**Vitis vinifera VIT_10s0003g05630 Coatomer subunit epsilon [D7TKQ8]**

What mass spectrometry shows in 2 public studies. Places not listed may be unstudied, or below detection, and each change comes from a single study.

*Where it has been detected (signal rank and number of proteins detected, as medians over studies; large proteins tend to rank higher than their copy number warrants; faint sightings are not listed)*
berry mesocarp; #460 of 1400 (1 study)
young leaf (Vitis vinifera with Grapevine red blotch virus); #1200 of 2400 (1 study)
young leaf; #1300 of 2400 (1 study)
leaf petiole; #1700 of 3900 (1 study)
leaf petiole (Vitis vinifera with Grapevine red blotch virus); #1800 of 4000 (1 study)
leaf (Vitis vinifera with Grapevine red blotch virus); #1800 of 3000 (1 study)
leaf; #1800 of 2900 (1 study)

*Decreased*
berry mesocarp of Niagara Rosada grapevine; post-veraison vs pre-veraison: 1.8-fold (n=3)